**Toxoplasma gondii TGGT1_235470 Myosin A**

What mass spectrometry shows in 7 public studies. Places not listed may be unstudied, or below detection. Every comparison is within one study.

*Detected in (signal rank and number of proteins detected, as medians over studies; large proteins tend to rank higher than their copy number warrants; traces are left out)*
- tachyzoites; no. 18 of 4400 (3 studies, 18 to 23)
- cultured cells; no. 24 of 2600 (1 study)

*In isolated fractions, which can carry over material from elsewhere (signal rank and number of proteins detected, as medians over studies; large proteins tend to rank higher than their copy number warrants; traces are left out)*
- tachyzoites, cytoskeleton; no. 3 of 980 (1 study)
- tachyzoites, secreted proteins; no. 110 of 610 (1 study)

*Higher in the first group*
- Toxoplasma gondii infection vs uninfected, in cultured human cells: quantified only in infected (n=6)